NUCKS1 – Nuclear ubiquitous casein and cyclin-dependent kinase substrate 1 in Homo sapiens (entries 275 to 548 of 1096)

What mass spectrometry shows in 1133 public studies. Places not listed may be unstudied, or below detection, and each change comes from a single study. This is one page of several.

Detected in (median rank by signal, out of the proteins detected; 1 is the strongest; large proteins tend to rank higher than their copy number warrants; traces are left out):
* intestinal organoid monolayers (Homo sapiens with microbial community) [rank 1500 of 6300 (1 study)]
* astrocytes [rank 1400 of 5600 (1 study)]
* K562 cells [rank 1500 of 6200 (20 studies, middle half 990 to 2500)]
* skeletal muscle [rank 1000 of 2700 (3 studies, 910 to 2000)]
* testicular peritubular cells [rank 970 of 2600 (2 studies, 330 to 1600)]
* A2780 cells [rank 1500 of 6100 (4 studies, 460 to 3300)]
* HPAF-II cells [rank 1400 of 4900 (1 study)]
* COR-L24 cells [rank 1800 of 8500 (1 study)]
* RD cells (Homo sapiens with Enterovirus A71) [rank 990 of 2600 (1 study)]
* BJ-5ta cells [rank 1600 of 6400 (1 study)]
* MIA PaCa-2 cells [rank 1500 of 6100 (9 studies, middle half 1000 to 1800)]
* colon submucosa/wall [rank 1100 of 3000 (1 study)]
* coronary artery endothelial cells [rank 1200 of 3900 (2 studies, 500 to 2000)]
* SU.86.86 cells [rank 1800 of 7900 (1 study)]
* Huh7 cells (Homo sapiens with Severe acute respiratory syndrome coronavirus 2) [rank 1500 of 5900 (2 studies, 1200 to 1800)]
* high-grade glioma [rank 1200 of 3500 (2 studies, 1100 to 1200)]
* A431 cells [rank 1600 of 6200 (4 studies, 640 to 2200)]
* cultured breast cell line [rank 1700 of 6900 (1 study)]
* air-liquid interface bronchial epithelial cultures (Homo sapiens with Rhinovirus C) [rank 870 of 1900 (1 study)]
* MDA-MB-468 cells [rank 1600 of 6200 (4 studies, 790 to 2600)]
* U937 cells [rank 1500 of 5400 (6 studies, 370 to 1900)]
* NB4 cells [rank 1500 of 6000 (1 study)]
* iPSC-derived cardiomyocyte differentiation culture [rank 1300 of 4400 (1 study)]
* lung microvascular endothelial cells [rank 1400 of 4600 (1 study)]
* HGEK-16 gingival keratinocytes (Homo sapiens with Aggregatibacter aphrophilus with Aggregatibacter actinomycetemcomitans) [rank 1200 of 3300 (1 study)]
* endometrium [rank 1300 of 4000 (1 study)]
* OCI-AML3 cells [rank 1300 of 4300 (3 studies, 290 to 1500)]
* HAP1 cells [rank 1700 of 6700 (10 studies, middle half 1200 to 2200)]
* dental pulp stem cells [rank 1300 of 4400 (1 study)]
* THP-1 cells (Homo sapiens with Semliki Forest virus) [rank 1400 of 4900 (1 study)]
* esophagus [rank 1500 of 5800 (3 studies, 480 to 1600)]
* CFPAC-1 cells [rank 920 of 2100 (1 study)]
* TT cells [rank 1800 of 8100 (1 study)]
* kidney tubular epithelial cells [rank 2000 of 9200 (1 study)]
* H1792 cells [rank 1100 of 2900 (1 study)]
* HCT-15 cells [rank 1600 of 5900 (2 studies, 160 to 3000)]
* HFFF-TERT fibroblasts [rank 1700 of 6900 (2 studies, 1500 to 1900)]
* BLM cells [rank 1800 of 7700 (1 study)]
* SUM159PT cells [rank 1500 of 5600 (3 studies, 790 to 2300)]
* myocardium [rank 1600 of 6000 (1 study)]
* cortical organoids [rank 1500 of 4900 (3 studies, 1300 to 2800)]
* MDA-MB-436 cells [rank 840 of 1600 (1 study)]
* U251 cells [rank 1600 of 5700 (2 studies)]
* kidney tubules [rank 1500 of 5000 (1 study)]
* KG-1a cells [rank 1600 of 6000 (1 study)]
* JeKo-1 cells [rank 1600 of 5500 (1 study)]
* SU-DIPGXIII cells [rank 1100 of 2600 (1 study)]
* A549 cells [rank 1700 of 6200 (26 studies, middle half 1100 to 2200)]
* ML-2 cells [rank 1600 of 5800 (1 study)]
* mesenchymal stem cells [rank 1800 of 6900 (2 studies, 960 to 2600)]
* glioma stem cells [rank 1800 of 7000 (3 studies, 170 to 1900)]
* KG-1 cells [rank 1700 of 6000 (1 study)]
* bone marrow plasma cells [rank 1400 of 4400 (2 studies, 710 to 2100)]
* thoracic aorta [rank 1800 of 6800 (1 study)]
* oral squamous cell carcinoma [rank 1400 of 4600 (1 study)]
* SK-BR-3 cells [rank 1600 of 5600 (3 studies, 260 to 3100)]
* A549-ACE2 cells [rank 1600 of 5700 (3 studies, 1600 to 2100)]
* RD cells [rank 1900 of 7700 (2 studies, 1700 to 2100)]
* NCI-H838 cells [rank 1200 of 3100 (1 study)]
* choroid plexus organoids [rank 1700 of 6300 (1 study)]
* PC-3 cells [rank 1800 of 6900 (5 studies, 990 to 2500)]
* QBI-293 cells [rank 1800 of 7000 (1 study)]
* AC16 cells [rank 1800 of 6500 (2 studies, 1400 to 2200)]
* H441 cells [rank 1900 of 7600 (3 studies, 620 to 2900)]
* NBL-S cells [rank 1400 of 3900 (1 study)]
* cerebral cortex [rank 1600 of 5500 (4 studies, 680 to 2300)]
* Ramos cells [rank 1600 of 5500 (4 studies, 1000 to 2900)]
* breast tumor [rank 1500 of 4400 (6 studies, 560 to 2500)]
* HT-1080 cells [rank 1600 of 5000 (5 studies, 710 to 4900)]
* SD-1 cells [rank 1700 of 5700 (1 study)]
* iPSC-derived astrocytes [rank 1800 of 6800 (4 studies, 590 to 2500)]
* iPSC-derived cortical neurons [rank 1600 of 5500 (2 studies, 330 to 2900)]
* BxPC-3 cells [rank 1300 of 3400 (2 studies)]
* myoblasts [rank 1100 of 2700 (2 studies, 970 to 1300)]
* lung [rank 1500 of 4700 (7 studies, 250 to 3200)]
* ME-1 cells [rank 1700 of 5800 (1 study)]
* SQ20B cells [rank 1300 of 3200 (1 study)]
* A673 cells [rank 1700 of 5900 (2 studies, 1300 to 2100)]
* Burkitt lymphoma tumor [rank 1600 of 4900 (1 study)]
* valve interstitial cells [rank 1900 of 7600 (1 study)]
* liver spheroids [rank 1700 of 5900 (1 study)]
* HFFF-TERT fibroblasts (Homo sapiens with Vaccinia virus) [rank 1900 of 6900 (2 studies, 1500 to 2200)]
* SK-N-SH cells (Homo sapiens with Severe acute respiratory syndrome coronavirus 2) [rank 1500 of 4600 (1 study)]
* ovarian clear cell carcinoma cells [rank 1800 of 6100 (1 study)]
* iPSC-derived microglia [rank 1800 of 6500 (1 study)]
* MOLT-4 cells [rank 1700 of 5600 (2 studies, 1400 to 2000)]
* prostate tumor xenograft [rank 880 of 1500 (1 study)]
* A549-ACE2 cells (Homo sapiens with Severe acute respiratory syndrome-related coronavirus) [rank 1700 of 5700 (1 study)]
* ascending colon [rank 1100 of 2300 (1 study)]
* HaCaT cells (Homo sapiens with Human alphaherpesvirus 1) [rank 1700 of 5800 (1 study)]
* fibroblasts [rank 1900 of 6800 (5 studies, 910 to 3100)]
* induced pluripotent stem cells [rank 2000 of 7800 (13 studies, middle half 1800 to 3800)]
* stem cell-derived cardiomyocyte aggregates [rank 1500 of 4000 (1 study)]
* tear fluid [rank 1300 of 3100 (3 studies, 1300 to 1900)]
* MRC-5 cells [rank 1800 of 5900 (1 study)]
* AGS cells [rank 1700 of 5300 (3 studies, 1000 to 2000)]
* A549-ACE2 cells (Homo sapiens with Severe acute respiratory syndrome coronavirus 2) [rank 1800 of 5700 (3 studies, 1700 to 2000)]
* SCC61 cells [rank 1300 of 3300 (1 study)]
* memory T cells [rank 1700 of 5500 (1 study)]
* iPSC-derived midbrain dopaminergic neurons [rank 1900 of 6800 (2 studies, 1100 to 2700)]
* H226 cells [rank 1300 of 3100 (1 study)]
* SKM-1 cells [rank 1800 of 6000 (1 study)]
* GP2d cells [rank 1900 of 6200 (1 study)]
* EGI-1 cells [rank 1800 of 5800 (1 study)]
* neuroblastoma cells [rank 940 of 1600 (3 studies, 510 to 1800)]
* SW1990 cells [rank 2000 of 7000 (1 study)]
* HaCaT cells [rank 1800 of 5800 (5 studies, 630 to 2100)]
* SNU-C5 cells (Homo sapiens with Escherichia coli) [rank 2300 of 9100 (1 study)]
* honeycomb cyst airway [rank 1400 of 3500 (1 study)]
* HPNE cells [rank 1700 of 4900 (1 study)]
* sonicate fluid [rank 1300 of 2700 (1 study)]
* MRC-5 cells (Homo sapiens with Simian adenovirus Y25 with Severe acute respiratory syndrome coronavirus 2) [rank 1900 of 5900 (1 study)]
* monocyte-derived macrophages [rank 1800 of 5700 (7 studies, 600 to 3700)]
* KMS-34 cells [rank 1700 of 4700 (1 study)]
* RS4;11 cells [rank 1900 of 5800 (1 study)]
* visceral adipose tissue [rank 970 of 1600 (1 study)]
* 2102Ep cells [rank 1400 of 3200 (1 study)]
* fibroblastic foci [rank 1300 of 2700 (1 study)]
* OVCAR-3 cells [rank 2100 of 7300 (3 studies, 340 to 2600)]
* proximal colon [rank 980 of 1600 (1 study)]
* BT-474 cells [rank 1900 of 5800 (4 studies, 1000 to 2800)]
* rectal cancer [rank 1600 of 4000 (1 study)]
* blood neutrophils [rank 1600 of 4000 (5 studies, 1200 to 1900)]
* OMM2.3 cells [rank 1400 of 3300 (1 study)]
* bladder cancer cell lines [rank 1700 of 4900 (1 study)]
* T-REx-293 cells [rank 2100 of 7100 (2 studies, 1800 to 2400)]
* glioblastoma tumor [rank 1400 of 3100 (1 study)]
* thyroid [rank 1200 of 2100 (2 studies, 870 to 1400)]
* bone marrow stromal cells [rank 1300 of 2800 (2 studies, 430 to 2300)]
* bone marrow mesenchymal stromal cells [rank 1800 of 4800 (2 studies, 1100 to 2500)]
* MM6 cells [rank 2000 of 5900 (1 study)]
* RPE1 cells [rank 1600 of 3800 (4 studies, 850 to 1900)]
* HFFF-TERT fibroblasts (Homo sapiens with human cytomegalovirus) [rank 2200 of 7300 (1 study)]
* SaOS-2 cells [rank 1900 of 5400 (2 studies, 760 to 3000)]
* naive T cells [rank 1900 of 5400 (1 study)]
* thyroid gland [rank 1300 of 2700 (2 studies, 690 to 2000)]
* iris [rank 1400 of 2800 (1 study)]
* Hs 578T cells [rank 2000 of 5800 (1 study)]
* urothelial tumoroids [rank 1600 of 3800 (1 study)]
* SNU-C5 cells [rank 2300 of 8000 (1 study)]
* A549 cells (Homo sapiens with Severe acute respiratory syndrome coronavirus 2) [rank 1800 of 4500 (3 studies, 1200 to 1900)]
* AC16 cells (Homo sapiens with Severe acute respiratory syndrome coronavirus 2) [rank 1700 of 4400 (1 study)]
* olfactory neuroepithelial cells [rank 1400 of 2900 (1 study)]
* SK-N-BE(2) cells (Homo sapiens with Human alphaherpesvirus 3) [rank 2000 of 5600 (1 study)]
* HepaRG cells [rank 1300 of 2300 (2 studies, 1200 to 1300)]
* glomerulus [rank 1100 of 1900 (1 study)]
* iPSC-derived podocytes [rank 1500 of 3400 (1 study)]
* premotor cortex [rank 1600 of 3700 (1 study)]
* LM2 cells [rank 2200 of 7400 (1 study)]
* MV4-11 cells [rank 2100 of 6700 (5 studies, 300 to 3600)]
* proximal tubular epithelial cells [rank 2100 of 6400 (1 study)]
* OVCAR-8 cells [rank 2100 of 6300 (2 studies, 1600 to 2500)]
* tonsil [rank 1900 of 5000 (1 study)]
* MelJuSo cells [rank 2100 of 6700 (1 study)]
* skin fibroblasts [rank 1700 of 4100 (9 studies, middle half 1400 to 1900)]
* Huh7 cells (Homo sapiens with SARS coronavirus) [rank 2100 of 6500 (1 study)]
* NCI-H292 cells [rank 2000 of 6000 (1 study)]
* oral squamous cell carcinoma tissue [rank 1100 of 1700 (1 study)]
* HL-60 cells [rank 2000 of 5700 (3 studies, 1100 to 3200)]
* MKN cells [rank 1300 of 2200 (1 study)]
* bone marrow mesenchymal progenitor cells [rank 1600 of 3500 (1 study)]
* CD4+ CAR-T cells [rank 1900 of 5100 (1 study)]
* UT-7 cells [rank 2100 of 5900 (1 study)]
* cholangiocytes [rank 2300 of 7500 (1 study)]
* DLD-1 cells [rank 1700 of 3800 (9 studies, middle half 1500 to 1800)]
* UPMM3 cells [rank 1500 of 3200 (1 study)]
* A-498 cells [rank 2300 of 7400 (1 study)]
* thymus [rank 1500 of 3100 (1 study)]
* HCT116 cells [rank 2000 of 5800 (27 studies, middle half 1500 to 3300)]
* JJN-3 cells [rank 2500 of 8400 (1 study)]
* SKOV3-IP1 cells [rank 2200 of 6300 (1 study)]
* hepatocyte spheroids [rank 1600 of 3400 (2 studies, 1500 to 1700)]
* pancreatic stellate cells [rank 1400 of 2600 (2 studies, 560 to 2200)]
* NB1 cells [rank 2500 of 8300 (2 studies, 2200 to 2800)]
* Jurkat cells [rank 2200 of 6700 (12 studies, middle half 1100 to 3900)]
* synovial fibroblasts [rank 1800 of 4100 (2 studies, 180 to 3300)]
* HepG2 cells [rank 2100 of 5900 (16 studies, middle half 1500 to 2800)]
* brain [rank 2000 of 5100 (3 studies, 980 to 3000)]
* NLF cells [rank 1700 of 3600 (1 study)]
* U-87 MG cells [rank 2400 of 7400 (3 studies, 1600 to 4900)]
* lung adenocarcinoma cells [rank 2300 of 7100 (2 studies, 1100 to 3600)]
* colorectal cancer organoids [rank 2200 of 6200 (3 studies, 1600 to 3700)]
* colon cancer cells [rank 2200 of 6100 (1 study)]
* RPMI 8226 cells [rank 1900 of 4900 (1 study)]
* pancreatic cancer cells [rank 2200 of 6300 (3 studies, 1100 to 4100)]
* HCCLM3 cells [rank 2100 of 5800 (1 study)]
* C-28/I2 cells [rank 1700 of 3800 (1 study)]
* HFFF2 cells [rank 2300 of 6700 (1 study)]
* brain microvascular endothelial cells [rank 2000 of 4900 (3 studies, 1700 to 3300)]
* iPSC-derived macrophages [rank 1700 of 3700 (1 study)]
* CD34+ bone marrow cells [rank 1800 of 4100 (1 study)]
* SET-2 cells [rank 2200 of 5900 (1 study)]
* small airway [rank 1500 of 2600 (1 study)]
* KYSE-270 cells [rank 2600 of 8300 (1 study)]
* vertebra [rank 2200 of 5700 (1 study)]
* Calu-3 cells (Homo sapiens with Severe acute respiratory syndrome coronavirus 2) [rank 2500 of 7400 (3 studies, 790 to 4100)]
* SK-MEL-28 cells [rank 2400 of 7000 (2 studies, 1200 to 3600)]
* placental villi [rank 1600 of 3200 (1 study)]
* KM12 cells [rank 2100 of 5500 (2 studies, 1300 to 3000)]
* urinary bladder [rank 1600 of 3100 (2 studies, 790 to 2400)]
* PLB-985 cells [rank 2200 of 5900 (1 study)]
* NUGC cells [rank 1400 of 2200 (1 study)]
* temporal cortex [rank 2100 of 5300 (1 study)]
* HSMM-C3 cells [rank 1900 of 4100 (1 study)]
* Huh-7 Lunet cells [rank 1500 of 2700 (1 study)]
* AML blasts [rank 2200 of 5800 (2 studies, 1400 to 3100)]
* TIG-3 cells [rank 2400 of 6700 (1 study)]
* MOLM-13 cells [rank 2600 of 7600 (2 studies, 1600 to 3500)]
* testis [rank 1800 of 3900 (2 studies, 1100 to 2600)]
* alveolar type 2 epithelial cells [rank 1500 of 2600 (1 study)]
* lymphoblastoid cells [rank 1800 of 3600 (2 studies)]
* BT40 cells [rank 2000 of 4600 (1 study)]
* hepatocyte-like cells [rank 1700 of 3300 (1 study)]
* skin organoid epidermis [rank 2500 of 7100 (1 study)]
* fibroblasts (Homo sapiens with human cytomegalovirus) [rank 2400 of 6600 (1 study)]
* HFF-1 cells [rank 2200 of 5400 (3 studies, 1800 to 2400)]
* endothelial cells [rank 2000 of 4300 (1 study)]
* colorectal adenoma [rank 2200 of 5200 (2 studies, 910 to 3400)]
* QH cells [rank 1800 of 3500 (1 study)]
* astrocytes (Homo sapiens with Human immunodeficiency virus 1 with Severe acute respiratory syndrome coronavirus 2) [rank 2300 of 5600 (1 study)]
* A431/CCKBR cells [rank 1800 of 3500 (1 study)]
* SCC-25 cells [rank 1700 of 3300 (1 study)]
* HEL cells [rank 2300 of 5500 (1 study)]
* NCI-H1568 cells [rank 2600 of 7200 (1 study)]
* pheochromocytoma cells [rank 1800 of 3600 (1 study)]
* LS180 cells [rank 3200 of 11000 (1 study)]
* glioblastoma stem cells [rank 1800 of 3400 (1 study)]
* liver [rank 2100 of 4800 (14 studies, middle half 1100 to 2500)]
* hESC-derived organoids [rank 2600 of 7200 (1 study)]
* UPMM2 cells [rank 1700 of 3000 (1 study)]
* Hep3B2.1-7 cells [rank 2500 of 6600 (1 study)]
* diffuse intrinsic pontine glioma cells [rank 1600 of 2600 (1 study)]
* placental villi (Homo sapiens with Zika virus) [rank 1800 of 3200 (1 study)]
* SK-MEL-239 cells [rank 2100 of 4700 (1 study)]
* SW480 cells [rank 2600 of 6900 (5 studies, 830 to 4700)]
* HEL92.1.7 cells [rank 2400 of 5800 (1 study)]
* foreskin fibroblasts [rank 2200 of 5100 (2 studies, 1600 to 2900)]
* SCC13 cells [rank 2100 of 4400 (1 study)]
* NCI-H23 cells [rank 2400 of 6100 (2 studies, 1100 to 3800)]
* H460 cells [rank 2500 of 6500 (1 study)]
* thrombus [rank 1500 of 2300 (1 study)]
* urothelial tumor cells [rank 1900 of 3700 (1 study)]
* white matter [rank 2300 of 5200 (2 studies, 1800 to 2800)]
* epithelium overlying fibroblastic foci [rank 1600 of 2500 (1 study)]
* MDA-MB-231-LM2 cells [rank 2400 of 5600 (1 study)]
* osteoblasts [rank 2700 of 7100 (1 study)]
* HepAD38 cells [rank 2100 of 4400 (1 study)]
* skull bone marrow [rank 2100 of 4300 (1 study)]
* granulosa cells [rank 2200 of 4600 (2 studies, 1700 to 2700)]
* left ventricle [rank 2500 of 6100 (2 studies, 1700 to 3300)]
* PL-21 cells [rank 2400 of 5700 (1 study)]
* U2OS cells [rank 2700 of 6700 (12 studies, middle half 1600 to 3000)]
* adrenal gland [rank 2700 of 6900 (2 studies, 620 to 4800)]
* LN-18 cells [rank 1600 of 2300 (1 study)]
* T24 cells [rank 2500 of 5700 (3 studies, 300 to 3800)]
* induced regulatory T cells [rank 2000 of 3500 (1 study)]
* hepatic progenitor cells [rank 2000 of 3400 (1 study)]
* articular chondrocytes [rank 2900 of 7200 (1 study)]
* Caco-2 cells (Homo sapiens with Severe acute respiratory syndrome coronavirus 2) [rank 2400 of 5100 (4 studies, 1100 to 3300)]
* bone marrow mesenchymal stem cells [rank 2900 of 7100 (1 study)]
* D283 Med cells [rank 3300 of 9600 (1 study)]
* Calu-3 cells [rank 2900 of 7400 (2 studies, 1300 to 4600)]
* iPS cells [rank 2000 of 3400 (5 studies, 840 to 2100)]
* HSB-2 cells [rank 2000 of 3300 (1 study)]
* amniotic fluid cells [rank 1800 of 2700 (1 study)]
* LX-2 cells [rank 3000 of 7300 (2 studies, 2300 to 3600)]
* left ventricle myocardium [rank 1800 of 2700 (1 study)]
* colorectal tumor [rank 2200 of 4000 (3 studies, 1100 to 2400)]
* Caki-1 cells [rank 2000 of 3400 (1 study)]
* kidney tubulointerstitium [rank 2900 of 6800 (1 study)]
* RPTEC/TERT1 cells [rank 2200 of 4000 (1 study)]
* ventricular zone [rank 1800 of 2600 (1 study)]
* internal thoracic artery endothelial cells [rank 1900 of 3000 (1 study)]
* SW620 cells [rank 2900 of 6800 (3 studies, 950 to 3800)]